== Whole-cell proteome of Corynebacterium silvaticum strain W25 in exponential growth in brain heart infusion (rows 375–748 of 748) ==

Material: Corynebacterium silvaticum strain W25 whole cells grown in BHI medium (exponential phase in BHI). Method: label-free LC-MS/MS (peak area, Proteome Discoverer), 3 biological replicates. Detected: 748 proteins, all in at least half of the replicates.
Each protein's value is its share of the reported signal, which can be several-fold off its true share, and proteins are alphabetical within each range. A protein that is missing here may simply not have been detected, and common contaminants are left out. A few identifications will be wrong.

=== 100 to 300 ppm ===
adhP Alcohol dehydrogenase AdhP [A0A5C5F3A2]
apt Adenine phosphoribosyltransferase [A0A5F0A795]
argH Argininosuccinate lyase [A0A5C5F6H4]
argR Arginine repressor [A0A5F0A5G6]
aroA 3-phosphoshikimate 1-carboxyvinyltransferase [A0A5F0AC21]
aroC Chorismate synthase [A0A5C5F752]
budA Alpha-acetolactate decarboxylase [A0A5F0A5Q5]
clpX ATP-dependent Clp protease ATP-binding subunit ClpX [A0A5C5F0Z6]
coaD Phosphopantetheine adenylyltransferase [A0A5F0A341]
cobO Cob(I)yrinic acid a,c-diamide adenosyltransferase [A0A5C5F5L5]
csm Chorismate mutase [A0A0E3H5Q5]
CUL131002_1569c MutT/NUDIX family protein [A0A0E3N889]
CULC0211_07160 Acyl-CoA carboxylase subunit beta [A0A0M3SXP7]
dapA 4-hydroxy-tetrahydrodipicolinate synthase [A0A5F0A711]
dapC Succinyldiaminopimelate transaminase [A0A5C5F400]
deoC Deoxyribose-phosphate aldolase [A0A5C5F1I9]
dnaJ Chaperone protein DnaJ [A0A5C5F409]
dxs 1-deoxy-D-xylulose-5-phosphate synthase [A0A5C5F6B9]
EU802_00105 Long-chain fatty acid--CoA ligase [A0A5C5F434]
EU802_00210 TPM domain-containing protein [A0A5C5F4H0]
EU802_00340 zf-RING_7 domain-containing protein [A0A5F0A6G7]
EU802_00345 Bifunctional RNase H/acid phosphatase [A0A5F0A649]
EU802_00360 Galactokinase [A0A5C5F5E5]
EU802_00580 Ubiquinol-cytochrome c reductase iron-sulfur subunit [A0A5C5F5R8]
EU802_00780 Uncharacterized protein [A0A5C5F4G9]
EU802_00845 DNA polymerase III subunit epsilon [A0A5F0A6Q6]
EU802_00855 TetR family transcriptional regulator [A0A5F0AB67]
EU802_01485 Metallophosphoesterase [A0A5C5F6E1]
EU802_01685 PTS lactose transporter subunit IIC [A0A5F0A8Z2]
EU802_01820 Inositol monophosphatase [A0A5F0A762]
EU802_01850 Class I SAM-dependent RNA methyltransferase [A0A5F0AE76]
EU802_02105 Phosphotransferase [A0A5C5F591]
EU802_02275 Riboflavin synthase [A0A5F0AET9]
EU802_02395 Transcriptional regulator [A0A5C5F7M0]
EU802_02435 Big_8 domain-containing protein [A0A5F0AD58]
EU802_02660 M18 family aminopeptidase [A0A5F0A7L7]
EU802_02715 Aminopeptidase P family protein [A0A5C5F6Z1]
EU802_02840 Class I SAM-dependent methyltransferase [A0A5F0A7A8]
EU802_03140 Uncharacterized protein [A0A5C5F4E9]
EU802_03330 5-formyltetrahydrofolate cyclo-ligase [A0A5F0ACQ2]
EU802_03335 UTP--glucose-1-phosphate uridylyltransferase [A0A5C5F592]
EU802_03680 N-acetyltransferase family protein [A0A5F0A5W4]
EU802_03975 Cytokinin riboside 5'-monophosphate phosphoribohydrolase [A0A5F0A6T8]
EU802_04005 Glycoside hydrolase family 32 protein [A0A5C5F3M1]
EU802_04055 Magnesium transporter [A0A5C5F3N0]
EU802_04180 Polyisoprenoid-binding protein [A0A5F0A642]
EU802_04185 MarR family transcriptional regulator [A0A5C5F4V0]
EU802_04420 3'-5' exonuclease [A0A5F0A5W7]
EU802_04430 Amino acid-binding ACT domain protein [A0A5F0ADW8]
EU802_04510 Glutathione S-transferase family protein [A0A5C5F417]
EU802_04780 NAD(P)H-quinone oxidoreductase [A0A5C5F321]
EU802_04785 Aminotransferase class V-fold PLP-dependent enzyme [A0A5C5F1E4]
EU802_05090 Inositol-3-phosphate synthase [A0A5F0A5X0]
EU802_05235 DUF3459 domain-containing protein [A0A5C5F4A2]
EU802_05755 UPF0371 protein EU802_05755 [A0A5C5F383]
EU802_05820 Dihydrodipicolinate synthase family protein [A0A5F0AB50]
EU802_06030 Glycoside hydrolase family 15 protein [A0A5C5F3H3]
EU802_06265 Penicillin-binding protein [A0A5C5F090]
EU802_06450 Uncharacterized protein [A0A5F0A4F6]
EU802_06465 AMP-binding protein [A0A5C5F0N4]
EU802_06520 Fumarate reductase/succinate dehydrogenase flavoprotein subunit [A0A5C5F0M6]
EU802_06565 Formate acetyltransferase [A0A5F0ACP7]
EU802_06775 Uncharacterized protein [A0A5F0A807]
EU802_06810 L-lactate dehydrogenase [A0A5F0A8P3]
EU802_06995 Ribonucleoside triphosphate reductase [A0A5C5F159]
EU802_07245 Methionine ABC transporter substrate-binding protein [A0A5F0AAU8]
EU802_07360 Exodeoxyribonuclease III [A0A5C5EZF0]
EU802_07575 ABC transporter substrate-binding protein [A0A5C5EZD3]
EU802_07595 NDP-sugar synthase [A0A5F0AC04]
EU802_07620 Phosphomannomutase/phosphoglucomutase [A0A5F0AB02]
EU802_07695 Uncharacterized protein [A0A5F0AAB0]
EU802_07700 Ferredoxin reductase [A0A5C5F0R0]
EU802_07980 Iron ABC transporter substrate-binding protein [A0A5C5EZ87]
EU802_08035 ABC transporter substrate-binding protein [A0A5F0A3F1]
EU802_08125 2-Hacid_dh_C domain-containing protein [A0A5C5EY81]
EU802_08185 Bifunctional folylpolyglutamate synthase/dihydrofolate synthase [A0A5F0A9R4]
EU802_08245 DUF1542 domain-containing protein [A0A5C5EY60]
EU802_08390 Oxidoreductase [A0A5C5F0X0]
EU802_08430 Isochorismatase family protein [A0A5F0A7Y5]
EU802_08510 MBL fold metallo-hydrolase [A0A5C5EYG8]
EU802_08675 Exodeoxyribonuclease III [A0A5C5F575]
EU802_08740 Formate-dependent phosphoribosylglycinamide formyltransferase [A0A5F0A9M9]
EU802_08980 Oxidoreductase [A0A5C5F2U6]
EU802_09110 Class I SAM-dependent methyltransferase [A0A5F0AA66]
EU802_09320 PTS beta-glucoside transporter subunit EIIBCA [A0A5C5F3Y4]
EU802_09350 DoxX family protein [A0A5C5F5Q6]
EU802_09510 Uncharacterized protein [A0A5F0A941]
EU802_09540 Glycosyltransferase family 2 protein [A0A5F0A3U1]
EU802_09800 Universal stress protein [A0A5F0A304]
EU802_09900 Pantoate--beta-alanine ligase [A0A5F0A3L4]
EU802_09945 Nucleoside hydrolase [A0A5C5F3S1]
EU802_09980 Carbonic anhydrase [A0A5F0A515]
EU802_10040 LacI family DNA-binding transcriptional regulator [A0A5F0A6D3]
EU802_10200 Ferritin [A0A5C5EZJ4]
EU802_10360 Phage tail protein [A0A5F0A8U1]
EU802_10565 Class I SAM-dependent methyltransferase [A0A5F0A2L7]
EU802_10575 Thioredoxin-like_fold domain-containing protein [A0A5C5EZW8]
EU802_10585 Alpha-D-glucose phosphate-specific phosphoglucomutase [A0A5C5EY09]
EU802_10615 Corrinoid adenosyltransferase [A0A5C5EXQ7]
EU802_10750 UPF0678 fatty acid-binding protein-like protein EU802_10750 [A0A5C5EYD5]
EU802_10820 S9 family peptidase [A0A5F0AAM0]
EU802_10855 HIT family protein [A0A5F0A2E1]
EU802_11005 Dipeptide/oligopeptide/nickel ABC transporter permease/ATP-binding protein [A0A5F0A9A3]
EU802_11335 Siderophore biosynthesis protein [A0A5F0A8F9]
EU802_11415 GuaB3 family IMP dehydrogenase-related protein [A0A5F0A205]
EU802_11695 DUF1727 domain-containing protein [A0A5F0A625]
EU802_11760 L,D-transpeptidase [A0A5C5EZ77]
ffh Signal recognition particle protein [A0A5F0AEF3]
ftsY Signal recognition particle receptor FtsY [A0A5C5F769]
gabT 4-aminobutyrate--2-oxoglutarate transaminase [A0A5F0A9P3]
glf UDP-galactopyranose mutase [A0A5F0A2W6]
glgA Glycogen synthase [A0A5C5F3K0]
glgB 1,4-alpha-glucan branching enzyme GlgB [A0A5C5F686]
glgC Glucose-1-phosphate adenylyltransferase [A0A5F0ADQ7]
glnA Glutamine synthetase [A0A0M4L4Z1]
gmk Guanylate kinase [A0A5C5F7J0]
grcA Autonomous glycyl radical cofactor GrcA [A0A5C5F039]
gyrB DNA gyrase subunit B [A0A5F0AB14]
hemB Delta-aminolevulinic acid dehydratase [A0A5C5F0J4]
hflX [A0A5C5F541]
hisF Imidazole glycerol phosphate synthase subunit HisF [A0A5C5F4U1]
ilvD Dihydroxy-acid dehydratase [A0A5C5F492]
lepA Elongation factor 4 [A0A5C5EZC2]
leuB 3-isopropylmalate dehydrogenase [A0A5C5F4A4]
malQ 4-alpha-glucanotransferase [A0A5C5F5A8]
menB 1,4-dihydroxy-2-naphthoyl-CoA synthase [A0A5F0ABI4]
menD 2-succinyl-5-enolpyruvyl-6-hydroxy-3-cyclohexene-1-carboxylate synthase [A0A5F0AAU6]
menG Demethylmenaquinone methyltransferase [A0A5F0A4A1]
mnmA tRNA-specific 2-thiouridylase MnmA [A0A5C5F3X0]
mqo Probable malate:quinone oxidoreductase [A0A5F0A7P0]
mshA D-inositol-3-phosphate glycosyltransferase [A0A5F0A5C0]
nusA Transcription termination/antitermination protein NusA [A0A5F0A7P9]
orn Oligoribonuclease [A0A5C5EZD2]
pafA Pup--protein ligase [A0A5F0A8D4]
pdxY Pyridoxal kinase PdxY [A0A5C5F466]
pgl 6-phosphogluconolactonase [A0A5C5F6I9]
prfA Peptide chain release factor 1 [A0A5C5F567]
prfC Peptide chain release factor 3 [A0A5C5F4Z8]
ptsH HPr family phosphocarrier protein [A0A0E3KL06]
purL Phosphoribosylformylglycinamidine synthase subunit PurL [A0A5C5EXT5]
pyrR Bifunctional protein PyrR [A0A5F0ADK0]
ramA GAF domain-containing protein [A0A0M4LC34]
recA Protein RecA [A0A5F0ACP1]
rpoZ DNA-directed RNA polymerase subunit omega [A0A0E3H607]
rpsB 30S ribosomal protein S2 [A0A5F0A8S8]
rpsF 30S ribosomal protein S6 [A0A5F0AB79]
rsfS Ribosomal silencing factor RsfS [A0A5F0A3G0]
rsmA Ribosomal RNA small subunit methyltransferase A [A0A5F0A9B2]
trmB tRNA (guanine-N(7)-)-methyltransferase [A0A5F0A930]
truA tRNA pseudouridine synthase A [A0A5C5EXE9]
trxB Thioredoxin reductase [A0A5F0A7C9]
ugpC sn-glycerol-3-phosphate ABC transporter ATP-binding protein UgpC [A0A5F0A8K5]
ung Uracil-DNA glycosylase [A0A5F0A425]
ureA Urease subunit gamma [A0A0E3N8P3]
ureD Urease accessory protein UreD [A0A5C5F2Y4]

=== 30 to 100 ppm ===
argF Ornithine carbamoyltransferase [A0A5F0A6T9]
aroB 3-dehydroquinate synthase [A0A5C5F6P8]
asnB Asparagine synthase (Glutamine-hydrolyzing) [A0A5F0AB12]
cmk Cytidylate kinase [A0A5F0A8E9]
coaBC Coenzyme A biosynthesis bifunctional protein CoaBC [A0A5F0A983]
CUL131002_1425c DUF2469 family protein [A0A0E3N4Q9]
dacB D-alanyl-D-alanine carboxypeptidase/D-alanyl-D-alanine-endopeptidase [A0A5C5F330]
dcd dCTP deaminase, dUMP-forming [A0A0E3KUS1]
dhaK Dihydroxyacetone kinase subunit DhaK [A0A5C5F6W2]
dnaA Chromosomal replication initiator protein DnaA [A0A5C5F1X5]
dnaE DNA polymerase III subunit alpha [A0A5C5F5W5]
dusB tRNA-dihydrouridine synthase [A0A5C5EYC6]
EU802_00085 M3 family metallopeptidase [A0A5C5F5U9]
EU802_00220 Deoxyguanosinetriphosphate triphosphohydrolase-like protein [A0A5F0AAV3]
EU802_00270 Beta-lactamase family protein [A0A5F0ACS3]
EU802_00280 HAD family hydrolase [A0A5F0A6F6]
EU802_00330 Aminotransferase [A0A5C5F672]
EU802_00645 Polyprenyl synthetase family protein [A0A5C5F4E6]
EU802_00650 Methylenetetrahydrofolate reductase [A0A5F0AA65]
EU802_00820 YigZ family protein [A0A5C5F6F4]
EU802_00835 GTP pyrophosphokinase family protein [A0A5F0ACZ7]
EU802_00860 Uncharacterized protein [A0A5F0AEC4]
EU802_00975 Glycerate kinase [A0A5C5F4V1]
EU802_01395 AAA family ATPase [A0A5F0ADZ6]
EU802_01500 Riboflavin biosynthesis protein [A0A5C5F5X1]
EU802_01675 LLM class flavin-dependent oxidoreductase [A0A5F0AE44]
EU802_01695 DeoR/GlpR transcriptional regulator [A0A5C5F5E6]
EU802_01755 PAC2 family protein [A0A5C5F5F6]
EU802_01865 DUF3000 domain-containing protein [A0A5C5F715]
EU802_01945 HIT domain-containing protein [A0A5F0ADG0]
EU802_02070 FMN reductase [A0A5F0AAZ0]
EU802_02260 MFS transporter [A0A5C5F580]
EU802_02345 Oxppcycle protein OpcA [A0A5F0A9A1]
EU802_02420 SUF system NifU family Fe-S cluster assembly protein [A0A5F0A727]
EU802_02430 ABC-F family ATP-binding cassette domain-containing protein [A0A5C5F5F7]
EU802_02480 Hydrolase [A0A5F0A739]
EU802_02495 DUF3097 domain-containing protein [A0A5C5F5G7]
EU802_02710 DEAD/DEAH box helicase [A0A5C5F5X7]
EU802_02750 Precorrin-8X methylmutase [A0A5C5F6Q4]
EU802_02880 VWA domain-containing protein [A0A5F0ABE5]
EU802_02970 Uncharacterized protein [A0A5C5F388]
EU802_03015 DUF3071 domain-containing protein [A0A5F0A6E5]
EU802_03165 3'(2'),5'-bisphosphate nucleotidase CysQ [A0A5F0A7R2]
EU802_03410 ABC-F family ATP-binding cassette domain-containing protein [A0A5C5F4Y8]
EU802_03445 Cof-type HAD-IIB family hydrolase [A0A5C5F5V1]
EU802_04075 Uncharacterized protein [A0A5F0ADR9]
EU802_04415 Meth_synt_2 domain-containing protein [A0A5C5F3U0]
EU802_04675 Uncharacterized protein [A0A5F0A4K0]
EU802_04845 Uncharacterized protein [A0A5C5F1F5]
EU802_04870 Uncharacterized protein [A0A5F0AB94]
EU802_04875 Arabinosyltransferase [A0A5C5F1N6]
EU802_04880 ABC transporter substrate-binding protein [A0A5F0A4N5]
EU802_05020 TIGR00730 family Rossman fold protein [A0A5C5F472]
EU802_05080 TetR/AcrR family transcriptional regulator [A0A5F0ACX5]
EU802_05295 DUF2662 domain-containing protein [A0A5F0ACY9]
EU802_05300 FHA domain-containing protein [A0A5C5F399]
EU802_05545 Uncharacterized protein [A0A5C5F3C8]
EU802_05620 N-acetylmuramoyl-L-alanine amidase [A0A5F0AC92]
EU802_05655 CCA tRNA nucleotidyltransferase [A0A5F0A9L6]
EU802_05715 Anthranilate synthase component 1 [A0A5F0AD41]
EU802_05760 Uncharacterized protein [A0A5F0A7F3]
EU802_05840 ABC transporter substrate-binding protein [A0A5C5F213]
EU802_06105 Sugar-binding transcriptional regulator [A0A5C5F268]
EU802_06180 Catalase [A0A5F0A4C1]
EU802_06260 GatB/YqeY domain-containing protein [A0A5C5F371]
EU802_06285 MBL fold metallo-hydrolase [A0A5C5F1J7]
EU802_06385 Cold-shock protein [A0A5F0ACB9]
EU802_06495 S9 family peptidase [A0A5F0AAN7]
EU802_06550 DUF2993 domain-containing protein [A0A5C5F1Z6]
EU802_06620 DUF2157 domain-containing protein [A0A5F0A470]
EU802_06875 Alkene reductase [A0A5F0A4A9]
EU802_06950 Response regulator transcription factor [A0A5F0AAI6]
EU802_07390 Adenosine deaminase [A0A5C5EZ57]
EU802_07395 Uncharacterized protein [A0A5C5F0D6]
EU802_07760 DEAD/DEAH box helicase [A0A5F0A3V7]
EU802_07780 ATP-dependent helicase [A0A5F0A505]
EU802_07800 DNA helicase [A0A5F0A681]
EU802_07815 Zinc-dependent metalloprotease [A0A5C5F0P4]
EU802_07835 UPF0182 protein EU802_07835 [A0A5C5EZI6]
EU802_07920 Uncharacterized protein [A0A5C5F007]
EU802_08240 Uncharacterized protein [A0A5C5EZ90]
EU802_08410 Dihydrodipicolinate synthase family protein [A0A5F0A3K7]
EU802_08690 ABC transporter ATP-binding protein [A0A5C5F4N1]
EU802_08765 Uncharacterized protein [A0A5F0AAK4]
EU802_09070 DUF262 domain-containing protein [A0A5F0A308]
EU802_09115 Isochorismate synthase [A0A5C5F3X1]
EU802_09385 RNA methyltransferase [A0A5F0A7H5]
EU802_09605 1-acyl-sn-glycerol-3-phosphate acyltransferase [A0A5C5F4Y2]
EU802_09630 Histidine phosphatase family protein [A0A5C5F471]
EU802_09650 LytR family transcriptional regulator [A0A5C5F343]
EU802_09670 Preprotein translocase subunit SecA [A0A5C5F324]
EU802_09920 Dicarboxylate/amino acid:cation symporter [A0A5F0A509]
EU802_10010 CarD family transcriptional regulator [A0A5F0A6Z1]
EU802_11035 DUF1707 domain-containing protein [A0A5C5F497]
EU802_11145 Uncharacterized protein [A0A5C5F2X8]
EU802_11205 HAD-IIA family hydrolase [A0A5C5F5P5]
EU802_11230 Copper transporter [A0A5F0A233]
EU802_11565 Prephenate dehydrogenase [A0A5C5F0K8]
EU802_11640 DNA polymerase III subunit gamma and tau [A0A5C5F0J8]
gatR D-beta-D-heptose 1-phosphate adenosyltransferase [A0A0E3N7Y9]
glgE Alpha-1,4-glucan:maltose-1-phosphate maltosyltransferase [A0A5C5F579]
hemC Porphobilinogen deaminase [A0A5F0A4J8]
hemE Uroporphyrinogen decarboxylase [A0A5F0A5E0]
hflB ATP-dependent zinc metalloprotease FtsH [A0A5C5F527]
ispF 2-C-methyl-D-erythritol 2,4-cyclodiphosphate synthase [A0A5F0A909]
leuC 3-isopropylmalate dehydratase large subunit [A0A5F0A5C9]
ligA DNA ligase [A0A5C5F3R9]
lipA Lipoyl synthase [A0A5F0ACV4]
lysX Lysine--tRNA ligase [A0A5C5F4A5]
metH Methionine synthase [A0A5F0AF42]
metK S-adenosylmethionine synthase [A0A5F0ADL3]
mltG Endolytic murein transglycosylase [A0A5C5F7H0]
mshB 1D-myo-inositol 2-acetamido-2-deoxy-alpha-D-glucopyranoside deacetylase [A0A5C5F514]
murA UDP-N-acetylglucosamine 1-carboxyvinyltransferase [A0A5F0A8K8]
murB UDP-N-acetylenolpyruvoylglucosamine reductase [A0A5C5F0G3]
murF UDP-N-acetylmuramoyl-tripeptide--D-alanyl-D-alanine ligase [A0A5F0ADM2]
murI Glutamate racemase [A0A5C5EZV0]
nadD Probable nicotinate-nucleotide adenylyltransferase [A0A5C5EYP6]
pknB Stk1 family PASTA domain-containing Ser/Thr kinase [A0A5F0ABG4]
ppk2 Polyphosphate kinase 2 [A0A5F0AA38]
proA Gamma-glutamyl phosphate reductase [A0A5F0ABM5]
purH Bifunctional purine biosynthesis protein PurH [A0A5F0A971]
purQ Phosphoribosylformylglycinamidine synthase subunit PurQ [A0A5C5EYE7]
purS Phosphoribosylformylglycinamidine synthase subunit PurS [A0A5C5EX98]
pyrD Dihydroorotate dehydrogenase (quinone) [A0A5C5F6M3]
rbfA Ribosome-binding factor A [A0A5C5F4Q6]
recN DNA repair protein RecN [A0A5F0A4E7]
rnc Ribonuclease 3 [A0A5C5F708]
rplK 50S ribosomal protein L11 [A0A0E3N6V1]
rplT 50S ribosomal protein L20 [A0A5C5F6G3]
rsmG Ribosomal RNA small subunit methyltransferase G [A0A5C5F3D6]
rsmI Ribosomal RNA small subunit methyltransferase I [A0A5C5F5T9]
scpA Methylmalonyl-CoA mutase [A0A5C5F564]
secY Protein translocase subunit SecY [A0A5C5EXD8]
trkA1 Ion channel protein [A0A0E3KTE7]
uvrA UvrABC system protein A [A0A5C5F406]
yvcK Putative gluconeogenesis factor [A0A5F0A7F1]

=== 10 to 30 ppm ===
argD Acetylornithine aminotransferase [A0A5F0AAC0]
cbiE Precorrin-6y C5,15-methyltransferase (Decarboxylating) subunit CbiE [A0A5C5F5L0]
deoD Purine-nucleoside phosphorylase [A0A5C5F391]
dxr 1-deoxy-D-xylulose 5-phosphate reductoisomerase [A0A5F0ADY6]
EU802_00200 Uncharacterized protein [A0A5C5F5X0]
EU802_00320 Low molecular weight phosphotyrosine protein phosphatase [A0A5F0A8I2]
EU802_00380 Glutamine synthetase [A0A5C5F6R1]
EU802_00795 Pseudouridine synthase [A0A5F0AB56]
EU802_00965 DUF4921 family protein [A0A5C5F502]
EU802_01595 DUF3046 domain-containing protein [A0A5C5F4Y5]
EU802_01665 Uncharacterized protein [A0A5C5F601]
EU802_02055 MBL fold metallo-hydrolase [A0A5F0ACV6]
EU802_02130 Shikimate dehydrogenase [A0A5F0AB00]
EU802_02520 Methylmalonyl-CoA mutase [A0A5C5F6L4]
EU802_02595 Aldo/keto reductase [A0A5C5F7C9]
EU802_02675 Proteasome accessory factor PafA2 [A0A5C5F5J5]
EU802_02755 Precorrin-3B synthase [A0A5C5F593]
EU802_03485 SDR family NAD(P)-dependent oxidoreductase [A0A5F0A5T8]
EU802_04940 UPF0145 protein EU802_04940 [A0A5C5F2J9]
EU802_05030 ROK family protein [A0A5C5F1H9]
EU802_05115 Uncharacterized protein [A0A5C5F1S9]
EU802_05155 ATP-binding cassette domain-containing protein [A0A5F0A9B7]
EU802_05270 Sulfurtransferase [A0A5C5F1S7]
EU802_05315 Penicillin-binding protein 2 [A0A5C5F2A8]
EU802_05335 Iron-siderophore ABC transporter substrate-binding protein [A0A5F0A4W2]
EU802_05490 Uncharacterized protein [A0A5C5F3T5]
EU802_05710 Anthranilate synthase component II [A0A5F0A9N1]
EU802_05870 Substrate-binding protein [A0A5F0AD56]
EU802_05925 ABC transporter [A0A5C5F1Q5]
EU802_05990 Penicillin-binding protein [A0A5C5F1R1]
EU802_06125 Phospho-sugar mutase [A0A5C5F0T0]
EU802_06470 Hydrolase [A0A5C5F0I9]
EU802_06970 ABC transporter ATP-binding protein [A0A5F0ABL3]
EU802_07425 Amidohydrolase [A0A5F0A7D5]
EU802_07505 Biotin--[acetyl-CoA-carboxylase] ligase [A0A5C5F0T9]
EU802_07580 TIGR03089 family protein [A0A5C5F0S9]
EU802_07730 RNA polymerase sigma factor [A0A5F0A4Z6]
EU802_07785 ATP-dependent helicase [A0A5C5F077]
EU802_09025 Carbon-nitrogen hydrolase family protein [A0A5C5F2W2]
EU802_09195 IclR family transcriptional regulator [A0A5F0A6P1]
EU802_09275 Amino acid ABC transporter ATP-binding protein [A0A5F0A7F2]
EU802_09285 ABC transporter substrate-binding protein [A0A5F0A9D7]
EU802_09595 N-acetylmuramoyl-L-alanine amidase [A0A5F0A965]
EU802_09690 Thymidine phosphorylase [A0A5F0AB63]
EU802_10945 Aldehyde dehydrogenase [A0A5F0A993]
gcvH Glycine cleavage system H protein [A0A0M4L4Y5]
hrpA ATP-dependent RNA helicase HrpA [A0A5F0AE53]
ispH 4-hydroxy-3-methylbut-2-enyl diphosphate reductase [A0A5C5F3X7]
leuA 2-isopropylmalate synthase [A0A5C5F0I8]
metN Methionine import ATP-binding protein MetN [A0A5F0A9X0]
murG UDP-N-acetylglucosamine--N-acetylmuramyl-(pentapeptide) pyrophosphoryl-undecaprenol N-acetylglucosamine transferase [A0A5C5F647]
nrdR Transcriptional repressor NrdR [A0A5C5F4T2]
otsB Trehalose 6-phosphate phosphatase [A0A5F0A525]
pcrA ATP-dependent DNA helicase [A0A5C5F304]
pepN Aminopeptidase N [A0A5C5EZZ0]
proB Glutamate 5-kinase [A0A5C5EYM1]
purF Amidophosphoribosyltransferase [A0A5C5EXN2]
pyrF Orotidine 5'-phosphate decarboxylase [A0A5C5F694]
rlmN Probable dual-specificity RNA methyltransferase RlmN [A0A5F0ACI9]
rpmD 50S ribosomal protein L30 [A0A0E3N4C2]
secA2 Protein translocase subunit SecA [A0A5F0AC75]
thiL Thiamine-monophosphate kinase [A0A5F0A9C6]
uvrB UvrABC system protein B [A0A5F0A7G4]

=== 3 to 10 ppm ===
EU802_00185 ArsR family transcriptional regulator [A0A5C5F653]
EU802_02815 SAM-dependent methyltransferase [A0A5C5F5A7]
EU802_03675 Uncharacterized protein [A0A5F0AC66]
EU802_05450 Sugar ABC transporter substrate-binding protein [A0A5C5F1V9]
EU802_05475 Helix-turn-helix domain-containing protein [A0A5C5F4D6]
EU802_05860 Amidohydrolase family protein [A0A5F0A539]
EU802_06525 Succinate dehydrogenase/fumarate reductase iron-sulfur subunit [A0A5C5F0H5]
EU802_07585 LytR family transcriptional regulator [A0A5C5F1U7]
EU802_09345 DNA helicase [A0A5C5F4E7]
EU802_10605 ABC transporter ATP-binding protein [A0A5C5F095]
EU802_11490 Alpha/beta hydrolase [A0A5C5EWY1]
pabB Aminodeoxychorismate synthase component I [A0A5C5EY51]
phoU Phosphate signaling complex protein PhoU [A0A5C5EX85]
ribBA Riboflavin biosynthesis protein RibBA [A0A5C5F520]
rpsQ 30S ribosomal protein S17 [A0A5F0ACN1]
secE Protein translocase subunit SecE [A0A5C5F0L0]

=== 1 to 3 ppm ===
EU802_03390 TatD family deoxyribonuclease [A0A5C5F3E9]
lepB Signal peptidase I [A0A5F0A6G3]

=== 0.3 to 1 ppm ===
EU802_03635 Isoprenyl transferase [A0A5F0ADK6]